Title: Gallus gallus inosine-5'-monophosphate dehydrogenase 2 (NP_001025772.1)

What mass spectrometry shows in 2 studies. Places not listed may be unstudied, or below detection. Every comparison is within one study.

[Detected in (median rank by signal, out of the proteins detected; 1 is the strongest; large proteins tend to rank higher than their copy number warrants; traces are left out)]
- DF-1 cells (Gallus gallus with Infectious bursal disease virus)	no. 250 of 2900 (1 study)
- DF-1 cells	no. 280 of 2800 (1 study)
- upper beak epithelium	no. 540 of 1500 (1 study)
- egg tooth	no. 790 of 1400 (1 study)